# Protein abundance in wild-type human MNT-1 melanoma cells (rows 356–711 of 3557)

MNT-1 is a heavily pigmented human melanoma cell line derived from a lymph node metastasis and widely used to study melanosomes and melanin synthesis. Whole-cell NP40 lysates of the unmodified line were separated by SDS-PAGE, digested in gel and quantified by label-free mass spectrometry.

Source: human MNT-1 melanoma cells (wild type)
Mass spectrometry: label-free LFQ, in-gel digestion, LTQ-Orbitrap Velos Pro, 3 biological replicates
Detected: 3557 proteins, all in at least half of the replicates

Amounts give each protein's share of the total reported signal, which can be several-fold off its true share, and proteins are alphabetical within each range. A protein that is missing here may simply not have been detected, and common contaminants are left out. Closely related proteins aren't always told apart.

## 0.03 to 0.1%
ABCB6 ATP-binding cassette sub-family B member 6 [Q9NP58]
ABCE1 ATP-binding cassette sub-family E member 1 [P61221]
ABCF1 ATP-binding cassette sub-family F member 1 [Q8NE71]
ABCF2 ATP-binding cassette sub-family F member 2 [Q9UG63]
ACAA2 3-ketoacyl-CoA thiolase, mitochondrial [P42765]
ACADM Medium-chain specific acyl-CoA dehydrogenase, mitochondrial [P11310]
ACADVL Very long-chain specific acyl-CoA dehydrogenase, mitochondrial [P49748]
ACAT1 Acetyl-CoA acetyltransferase, mitochondrial [P24752]
ACO1 Cytoplasmic aconitate hydratase [P21399]
ACOT7 Cytosolic acyl coenzyme A thioester hydrolase [O00154]
ACTL6A Actin-like protein 6A [O96019]
ACTR1A Alpha-centractin [P61163]
ADSL Adenylosuccinate lyase [P30566]
ADSS2 Adenylosuccinate synthetase isozyme 2 [P30520]
AK2 Adenylate kinase 2, mitochondrial [P54819]
ALDH2 Aldehyde dehydrogenase, mitochondrial [P05091]
ALDH7A1 Alpha-aminoadipic semialdehyde dehydrogenase [P49419]
ALDH9A1 4-trimethylaminobutyraldehyde dehydrogenase [P49189]
ANXA6 Annexin A6 [P08133]
AP1G1 AP-1 complex subunit gamma-1 [O43747]
AP1M1 AP-1 complex subunit mu-1 [Q9BXS5]
AP2B1 AP-2 complex subunit beta [P63010]
APEH Acylamino-acid-releasing enzyme [P13798]
APMAP Adipocyte plasma membrane-associated protein [Q9HDC9]
APRT Adenine phosphoribosyltransferase [P07741]
ARHGAP1 Rho GTPase-activating protein 1 [Q07960]
ATG3 Ubiquitin-like-conjugating enzyme ATG3 [Q9NT62]
ATIC Bifunctional purine biosynthesis protein ATIC [P31939]
ATP1B3 Sodium/potassium-transporting ATPase subunit beta-3 [P54709]
ATP2A2 Sarcoplasmic/endoplasmic reticulum calcium ATPase 2 [P16615]
ATP6V1B2 V-type proton ATPase subunit B, brain isoform [P21281]
ATP6V1C1 V-type proton ATPase subunit C 1 [P21283]
ATP6V1H V-type proton ATPase subunit H [Q9UI12]
BAG6 Large proline-rich protein BAG6 [P46379]
BCL2L13 Bcl-2-like protein 13 [Q9BXK5]
BLM RecQ-like DNA helicase BLM [P54132]
BLMH Bleomycin hydrolase [Q13867]
BMPR2 Bone morphogenetic protein receptor type-2 [Q13873]
BSG Basigin [P35613]
BUB3 Mitotic checkpoint protein BUB3 [O43684]
BZW2 eIF5-mimic protein 1 [Q9Y6E2]
C1QBP Complement component 1 Q subcomponent-binding protein, mitochondrial [Q07021]
CAD Multifunctional protein CAD [P27708]
CASP7 Caspase-7 [P55210]
CCAR2 Cell cycle and apoptosis regulator protein 2 [Q8N163]
CHD4 Chromodomain-helicase-DNA-binding protein 4 [Q14839]
CKAP5 Cytoskeleton-associated protein 5 [Q14008]
CKB Creatine kinase B-type [P12277]
CLPTM1 Putative lipid scramblase CLPTM1 [O96005]
CLUH Clustered mitochondria protein homolog [A0A494C0R8]
COPB1 Coatomer subunit beta [P53618]
COPB2 Coatomer subunit beta' [P35606]
COPG1 Coatomer subunit gamma-1 [Q9Y678]
CORO1C Coronin-1C [Q9ULV4]
COX4I1 Cytochrome c oxidase subunit 4 isoform 1, mitochondrial [P13073]
CPNE3 Copine-3 [O75131]
CSK Tyrosine-protein kinase CSK [P41240]
CSTB Cystatin-B [P04080]
CTPS1 CTP synthase 1 [P17812]
CYB5B Cytochrome b5 type B [O43169]
CYP51A1 Lanosterol 14-alpha demethylase [Q16850]
DAP3 Small ribosomal subunit protein mS29 [P51398]
DCTN1 Dynactin subunit 1 [Q14203]
DDB1 DNA damage-binding protein 1 [Q16531]
DDT/DDTL D-dopachrome decarboxylase [P30046]
DDX1 ATP-dependent RNA helicase DDX1 [Q92499]
DDX17 Probable ATP-dependent RNA helicase DDX17 [Q92841]
DDX21 Nucleolar RNA helicase 2 [Q9NR30]
DDX39B Spliceosome RNA helicase DDX39B [Q13838]
DDX46 Probable ATP-dependent RNA helicase DDX46 [Q7L014]
DDX5 Probable ATP-dependent RNA helicase DDX5 [P17844]
DDX6 Probable ATP-dependent RNA helicase DDX6 [P26196]
DHCR24 Delta(24)-sterol reductase [Q15392]
DHCR7 7-dehydrocholesterol reductase [Q9UBM7]
DNAJB1 DnaJ homolog subfamily B member 1 [P25685]
DNAJB11 DnaJ homolog subfamily B member 11 [Q9UBS4]
DNAJC7 DnaJ homolog subfamily C member 7 [Q99615]
DPYSL2 Dihydropyrimidinase-related protein 2 [Q16555]
DUT Deoxyuridine 5'-triphosphate nucleotidohydrolase, mitochondrial [P33316]
DYNC1LI2 Cytoplasmic dynein 1 light intermediate chain 2 [O43237]
EDC4 Enhancer of mRNA-decapping protein 4 [Q6P2E9]
EEF1D Elongation factor 1-delta [P29692]
EFTUD2 116 kDa U5 small nuclear ribonucleoprotein component [Q15029]
EIF2S3/EIF2S3B Eukaryotic translation initiation factor 2 subunit 3 [P41091]
EIF3B Eukaryotic translation initiation factor 3 subunit B [P55884]
EIF3D Eukaryotic translation initiation factor 3 subunit D [O15371]
EIF3E Eukaryotic translation initiation factor 3 subunit E [P60228]
EIF3G Eukaryotic translation initiation factor 3 subunit G [O75821]
EIF3H Eukaryotic translation initiation factor 3 subunit H [O15372]
EIF3M Eukaryotic translation initiation factor 3 subunit M [Q7L2H7]
EIF4A3 Eukaryotic initiation factor 4A-III [P38919]
EIF4H Eukaryotic translation initiation factor 4H [Q15056]
EIF5A/EIF5AL1 Eukaryotic translation initiation factor 5A-1 [P63241]
EIF5B Eukaryotic translation initiation factor 5B [O60841]
EPHX1 Epoxide hydrolase 1 [P07099]
EPRS1 Bifunctional glutamate/proline--tRNA ligase [P07814]
ERLIN2 Erlin-2 [O94905]
ERP29 Endoplasmic reticulum resident protein 29 [P30040]
EZR Ezrin [P15311]
FANCI Fanconi anemia group I protein [Q9NVI1]
FARSA Phenylalanine--tRNA ligase alpha subunit [Q9Y285]
FLNA Filamin-A [P21333]
FMC1/LUC7L2 Protein FMC1 homolog [Q96HJ9]
FNTA Protein farnesyltransferase/geranylgeranyltransferase type-1 subunit alpha [P49354]
G6PD Glucose-6-phosphate 1-dehydrogenase [P11413]
GARS1 Glycine--tRNA ligase [P41250]
GART Trifunctional purine biosynthetic protein adenosine-3 [P22102]
GFPT1 Glutamine--fructose-6-phosphate aminotransferase [isomerizing] 1 [Q06210]
GLS Glutaminase kidney isoform, mitochondrial [O94925]
GPR143 G-protein coupled receptor 143 [P51810]
GSN Gelsolin [P06396]
HACD3 Very-long-chain (3R)-3-hydroxyacyl-CoA dehydratase 3 [Q9P035]
HAT1 Histone acetyltransferase type B catalytic subunit [O14929]
HCFC1 Host cell factor 1 [P51610]
HDGF Hepatoma-derived growth factor [P51858]
HDGFL2 Hepatoma-derived growth factor-related protein 2 [Q7Z4V5]
HDLBP Vigilin [Q00341]
HGS Hepatocyte growth factor-regulated tyrosine kinase substrate [O14964]
HK1 Hexokinase-1 [P19367]
HNRNPA1/HNRNPA1L2 Heterogeneous nuclear ribonucleoprotein A1 [P09651]
HNRNPA2B1 Heterogeneous nuclear ribonucleoproteins A2/B1 [P22626]
HNRNPA3 Heterogeneous nuclear ribonucleoprotein A3 [P51991]
HNRNPC/HNRNPCL3 Heterogeneous nuclear ribonucleoproteins C1/C2 [P07910]
HNRNPH1 Heterogeneous nuclear ribonucleoprotein H [P31943]
HSD17B4 Peroxisomal multifunctional enzyme type 2 [P51659]
HSDL2 Hydroxysteroid dehydrogenase-like protein 2 [Q6YN16]
HYOU1 Hypoxia up-regulated protein 1 [Q9Y4L1]
IARS2 Isoleucine--tRNA ligase, mitochondrial [Q9NSE4]
IFI16 Gamma-interferon-inducible protein 16 [Q16666]
IGF2R Cation-independent mannose-6-phosphate receptor [P11717]
IMPDH1 Inosine-5'-monophosphate dehydrogenase 1 [P20839]
INPPL1 Phosphatidylinositol 3,4,5-trisphosphate 5-phosphatase 2 [O15357]
IST1 IST1 homolog [P53990]
ITGB1 Integrin beta-1 [P05556]
KATNB1 Katanin p80 WD40 repeat-containing subunit B1 [Q9BVA0]
KHDRBS1 KH domain-containing, RNA-binding, signal transduction-associated protein 1 [Q07666]
KTN1 Kinectin [Q86UP2]
LARS1 Leucine--tRNA ligase, cytoplasmic [Q9P2J5]
LARS2 Leucine--tRNA ligase, mitochondrial [Q15031]
LETM1 Mitochondrial proton/calcium exchanger protein [O95202]
LMAN1 Protein ERGIC-53 [P49257]
LRPAP1 Alpha-2-macroglobulin receptor-associated protein [P30533]
LTA4H Leukotriene A-4 hydrolase [P09960]
MATR3 Matrin-3 [P43243]
MOGS Mannosyl-oligosaccharide glucosidase [Q13724]
MRPL43 Large ribosomal subunit protein mL43 [Q8N983]
MSH2 DNA mismatch repair protein Msh2 [P43246]
MSH6 DNA mismatch repair protein Msh6 [P52701]
MYL12B/MYL12A/MYL9 Myosin regulatory light chain 12B [O14950]
NAA15 N-alpha-acetyltransferase 15, NatA auxiliary subunit [Q9BXJ9]
NACA Nascent polypeptide-associated complex subunit alpha, muscle-specific form [E9PAV3]
NAE1 NEDD8-activating enzyme E1 regulatory subunit [Q13564]
NAP1L4 Nucleosome assembly protein 1-like 4 [Q99733]
NARS2 Asparaginyl-tRNA synthetase [Q96I59]
NAXE NAD(P)H-hydrate epimerase [Q8NCW5]
NCSTN Nicastrin [Q92542]
NDUFS1 NADH-ubiquinone oxidoreductase 75 kDa subunit, mitochondrial [P28331]
NDUFS2 NADH dehydrogenase [ubiquinone] iron-sulfur protein 2, mitochondrial [O75306]
NME2 Nucleoside diphosphate kinase B [P22392]
NMT1 Glycylpeptide N-tetradecanoyltransferase 1 [P30419]
NNT NAD(P) transhydrogenase, mitochondrial [Q13423]
NOP2 28S rRNA (cytosine(4447)-C(5))-methyltransferase [P46087]
NSDHL Sterol-4-alpha-carboxylate 3-dehydrogenase, decarboxylating [Q15738]
NSFL1C NSFL1 cofactor p47 [Q9UNZ2]
NUDC Nuclear migration protein nudC [Q9Y266]
NUP93 Nuclear pore complex protein Nup93 [Q8N1F7]
OGFR Opioid growth factor receptor [Q9NZT2]
OPA1 Dynamin-like GTPase OPA1, mitochondrial [O60313]
OSBP Oxysterol-binding protein 1 [P22059]
OSBPL8 Oxysterol-binding protein-related protein 8 [Q9BZF1]
PAFAH1B1 Platelet-activating factor acetylhydrolase IB subunit beta [P43034]
PAICS Bifunctional phosphoribosylaminoimidazole carboxylase/phosphoribosylaminoimidazole succinocarboxamide synthetase [P22234]
PCYOX1 Prenylcysteine oxidase 1 [Q9UHG3]
PDCD6IP Programmed cell death 6-interacting protein [Q8WUM4]
PDHA1 Pyruvate dehydrogenase E1 component subunit alpha, somatic form, mitochondrial [P08559]
PDXDC1 Pyridoxal-dependent decarboxylase domain-containing protein 1 [Q6P996]
PEPD Xaa-Pro dipeptidase [P12955]
PFAS Phosphoribosylformylglycinamidine synthase [O15067]
PFKM ATP-dependent 6-phosphofructokinase, muscle type [P08237]
PGRMC1 Membrane-associated progesterone receptor component 1 [O00264]
PLIN3 Perilipin-3 [O60664]
PMPCA Mitochondrial-processing peptidase subunit alpha [Q10713]
PMPCB Mitochondrial-processing peptidase subunit beta [O75439]
POR NADPH--cytochrome P450 reductase [P16435]
PPM1G Protein phosphatase 1G [O15355]
PPP2R2A Serine/threonine-protein phosphatase 2A 55 kDa regulatory subunit B alpha isoform [P63151]
PRKAR1A cAMP-dependent protein kinase type I-alpha regulatory subunit [P10644]
PRMT1 Protein arginine N-methyltransferase 1 [Q99873]
PRPF19 Pre-mRNA-processing factor 19 [Q9UMS4]
PRRC1 Protein PRRC1 [Q96M27]
PRRC2C Protein PRRC2C [Q9Y520]
PSMA7 Proteasome subunit alpha type-7 [O14818]
PSMD5 26S proteasome non-ATPase regulatory subunit 5 [Q16401]
PSMD7 26S proteasome non-ATPase regulatory subunit 7 [P51665]
PTGES3 Prostaglandin E synthase 3 [Q15185]
PTPN23 Tyrosine-protein phosphatase non-receptor type 23 [Q9H3S7]
RAB11B/RAB11A Ras-related protein Rab-11B [Q15907]
RAB27A Ras-related protein Rab-27A [P51159]
RAB38 Ras-related protein Rab-38 [P57729]
RACK1 Small ribosomal subunit protein RACK1 [P63244]
RAD23B UV excision repair protein RAD23 homolog B [P54727]
RANGAP1 Ran GTPase-activating protein 1 [P46060]
RARS1 Arginine--tRNA ligase, cytoplasmic [P54136]
RBM12 RNA-binding protein 12 [Q9NTZ6]
RCN1 Reticulocalbin-1 [Q15293]
RECQL ATP-dependent DNA helicase Q1 [P46063]
RHOA Transforming protein RhoA [P61586]
RO60 RNA-binding protein RO60 [P10155]
RPL10A Large ribosomal subunit protein uL1 [P62906]
RPL14 Large ribosomal subunit protein eL14 [P50914]
RPL15 Large ribosomal subunit protein eL15 [P61313]
RPL17 Large ribosomal subunit protein uL22 [P18621]
RPL18A Large ribosomal subunit protein eL20 [Q02543]
RPL24 Large ribosomal subunit protein eL24 [P83731]
RPL27 Large ribosomal subunit protein eL27 [P61353]
RPL6 Large ribosomal subunit protein eL6 [Q02878]
RPLP2 Large ribosomal subunit protein P2 [P05387]
RPS12 Small ribosomal subunit protein eS12 [P25398]
RPS13 Small ribosomal subunit protein uS15 [P62277]
RPS19 Small ribosomal subunit protein eS19 [P39019]
RPS23 Small ribosomal subunit protein uS12 [P62266]
RPS25 Small ribosomal subunit protein eS25 [P62851]
RPS26/RPS26P11 Small ribosomal subunit protein eS26 [P62854]
RPS3 Small ribosomal subunit protein uS3 [P23396]
RPS3A Small ribosomal subunit protein eS1 [P61247]
RPS4X Small ribosomal subunit protein eS4, X isoform [P62701]
RPS5 Small ribosomal subunit protein uS7 [P46782]
RPS6 Small ribosomal subunit protein eS6 [P62753]
RPS9 Small ribosomal subunit protein uS4 [P46781]
RUVBL1 RuvB-like 1 [Q9Y265]
RUVBL2 RuvB-like 2 [Q9Y230]
SACM1L Phosphatidylinositol-3-phosphatase SAC1 [Q9NTJ5]
SAMM50 Sorting and assembly machinery component 50 homolog [Q9Y512]
SCARB1 Scavenger receptor class B member 1 [Q8WTV0]
SDHA Succinate dehydrogenase [ubiquinone] flavoprotein subunit, mitochondrial [P31040]
SEC24C Protein transport protein Sec24C [P53992]
SEPTIN2 Septin-2 [Q15019]
SEPTIN7 Septin-7 [Q16181]
SEPTIN9 Septin-9 [Q9UHD8]
SERPINB6 Serpin B6 [P35237]
SF3A3 Splicing factor 3A subunit 3 [Q12874]
SH3GL1 Endophilin-A2 [Q99961]
SLC1A5 Neutral amino acid transporter B(0) [Q15758]
SLC39A14 Metal cation symporter ZIP14 [Q15043]
SMC1A Structural maintenance of chromosomes protein 1A [Q14683]
SMC2 Structural maintenance of chromosomes protein 2 [O95347]
SMC4 Structural maintenance of chromosomes protein 4 [Q9NTJ3]
SNRNP200 U5 small nuclear ribonucleoprotein 200 kDa helicase [O75643]
SNRPD1 Small nuclear ribonucleoprotein Sm D1 [P62314]
SNX2 Sorting nexin-2 [O60749]
SOD1 Superoxide dismutase [Cu-Zn] [P00441]
SOD2 Superoxide dismutase [Mn], mitochondrial [P04179]
SORD Sorbitol dehydrogenase [Q00796]
SQSTM1 Sequestosome-1 [Q13501]
SRP14 Signal recognition particle 14 kDa protein [P37108]
SRRT Serrate RNA effector molecule homolog [Q9BXP5]
SSR4 Translocon-associated protein subunit delta [P51571]
STOML2 Stomatin-like protein 2, mitochondrial [Q9UJZ1]
STRAP Serine-threonine kinase receptor-associated protein [Q9Y3F4]
STT3B Dolichyl-diphosphooligosaccharide--protein glycosyltransferase subunit STT3B [Q8TCJ2]
SUCLG2 Succinate--CoA ligase [GDP-forming] subunit beta, mitochondrial [Q96I99]
SWAP70 Switch-associated protein 70 [Q9UH65]
SYPL1 Synaptophysin-like protein 1 [Q16563]
TAGLN2 Transgelin-2 [P37802]
TARDBP TAR DNA-binding protein 43 [Q13148]
TARS1 Threonine--tRNA ligase 1, cytoplasmic [P26639]
TBL2 Transducin beta-like protein 2 [Q9Y4P3]
TMEM33 Transmembrane protein 33 [P57088]
TNPO3 Transportin-3 [Q9Y5L0]
TOM1 Target of Myb1 membrane trafficking protein [O60784]
TOMM70 Mitochondrial import receptor subunit TOM70 [O94826]
TOP1 DNA topoisomerase 1 [P11387]
TPP1 Tripeptidyl-peptidase 1 [O14773]
TRAP1 Heat shock protein 75 kDa, mitochondrial [Q12931]
TTLL12 Tubulin--tyrosine ligase-like protein 12 [Q14166]
TUBA1A/TUBA3D/TUBA3C/… Tubulin alpha-1A chain [Q71U36]
TUBB3 Tubulin beta-3 chain [Q13509]
TUBB8 Tubulin beta-8 chain [Q3ZCM7]
TWF1 Twinfilin-1 [Q12792]
TWF2 Twinfilin-2 [Q6IBS0]
TXLNA Alpha-taxilin [P40222]
TYR Tyrosinase [P14679]
U2AF1/U2AF1L4 Splicing factor U2AF 35 kDa subunit [Q01081]
U2AF2 Splicing factor U2AF 65 kDa subunit [P26368]
UBA2 SUMO-activating enzyme subunit 2 [Q9UBT2]
UBE2L3/UBE2L5 Ubiquitin-conjugating enzyme E2 L3 [P68036]
UBE2N/UBE2NL Ubiquitin-conjugating enzyme E2 N [P61088]
UGP2 UTP--glucose-1-phosphate uridylyltransferase [Q16851]
UMPS Uridine 5'-monophosphate synthase [P11172]
UROD Uroporphyrinogen decarboxylase [P06132]
USO1 General vesicular transport factor p115 [O60763]
USP14 Ubiquitin carboxyl-terminal hydrolase 14 [P54578]
XPNPEP1 Xaa-Pro aminopeptidase 1 [Q9NQW7]
XPOT Exportin-T [O43592]
YARS1 Tyrosine--tRNA ligase, cytoplasmic [P54577]
YKT6 Synaptobrevin homolog YKT6 [O15498]
YWHAH 14-3-3 protein eta [Q04917]
ZBED1 E3 SUMO-protein ligase ZBED1 [O96006]
ZMPSTE24 CAAX prenyl protease 1 homolog [O75844]
ZYX Zyxin [Q15942]

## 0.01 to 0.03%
AMDHD2 N-acetylglucosamine-6-phosphate deacetylase [Q9Y303]
AP3B1 AP-3 complex subunit beta-1 [O00203]
ATP5F1C ATP synthase F(1) complex subunit gamma, mitochondrial [P36542]
ATP5PO ATP synthase peripheral stalk subunit OSCP, mitochondrial [P48047]
CACYBP Calcyclin-binding protein [Q9HB71]
CAPN1 Calpain-1 catalytic subunit [P07384]
CD44 CD44 antigen [P16070]
CKAP4 Cytoskeleton-associated protein 4 [Q07065]
CKMT1A Creatine kinase U-type, mitochondrial [P12532]
CORO1B Coronin-1B [Q9BR76]
DAZAP1 DAZ-associated protein 1 [Q96EP5]
DEK Protein DEK [P35659]
DNAJA2 DnaJ homolog subfamily A member 2 [O60884]
DNM2 Dynamin-2 [P50570]
DNMT1 DNA (cytosine-5)-methyltransferase 1 [P26358]
DRG1 Developmentally-regulated GTP-binding protein 1 [Q9Y295]
EML4 Echinoderm microtubule-associated protein-like 4 [Q9HC35]
ESYT1 Extended synaptotagmin-1 [Q9BSJ8]
FAH Fumarylacetoacetase [P16930]
GDI1 Rab GDP dissociation inhibitor alpha [P31150]
GSPT1/GSPT2 Eukaryotic peptide chain release factor GTP-binding subunit ERF3A [P15170]
HNRNPA0 Heterogeneous nuclear ribonucleoprotein A0 [Q13151]
HNRNPK Heterogeneous nuclear ribonucleoprotein K [P61978]
HNRNPL Heterogeneous nuclear ribonucleoprotein L [P14866]
HNRNPR Heterogeneous nuclear ribonucleoprotein R [O43390]
HSPA14 Heat shock 70 kDa protein 14 [Q0VDF9]
IDH3A Isocitrate dehydrogenase [NAD] subunit alpha, mitochondrial [P50213]
IPO9 Importin-9 [Q96P70]
MT-CO2 Cytochrome c oxidase subunit 2 [P00403]
MTDH Protein LYRIC [Q86UE4]
NOP56 Nucleolar protein 56 [O00567]
OAS3 2'-5'-oligoadenylate synthase 3 [Q9Y6K5]
PAK2 Serine/threonine-protein kinase PAK 2 [Q13177]
PDS5A Sister chromatid cohesion protein PDS5 homolog A [Q29RF7]
PTPN1 Tyrosine-protein phosphatase non-receptor type 1 [P18031]
RANBP1 Ran-specific GTPase-activating protein [P43487]
RELA Transcription factor p65 [Q04206]
RFC2 Replication factor C subunit 2 [P35250]
RPS28 Small ribosomal subunit protein eS28 [P62857]
RSL1D1 Ribosomal L1 domain-containing protein 1 [O76021]
RSU1 Ras suppressor protein 1 [Q15404]
SEC22B Vesicle-trafficking protein SEC22b [O75396]
SKIC2 Superkiller complex protein 2 [Q15477]
SPG11 Spatacsin [Q96JI7]
SSBP1 Single-stranded DNA-binding protein, mitochondrial [Q04837]
STAT1 Signal transducer and activator of transcription 1-alpha/beta [P42224]
TIMM50 Mitochondrial import inner membrane translocase subunit TIM50 [Q3ZCQ8]
TSR1 Pre-rRNA-processing protein TSR1 homolog [Q2NL82]
UBAP2L Ubiquitin-associated protein 2-like [Q14157]
UGDH UDP-glucose 6-dehydrogenase [O60701]
USP39 Ubiquitin carboxyl-terminal hydrolase 39 [Q53GS9]
VPS26A Vacuolar protein sorting-associated protein 26A [O75436]
VTA1 Vacuolar protein sorting-associated protein VTA1 homolog [Q9NP79]
WARS1 Tryptophan--tRNA ligase, cytoplasmic [P23381]
ZC3H15 Zinc finger CCCH domain-containing protein 15 [Q8WU90]
ZNF207 BUB3-interacting and GLEBS motif-containing protein ZNF207 [O43670]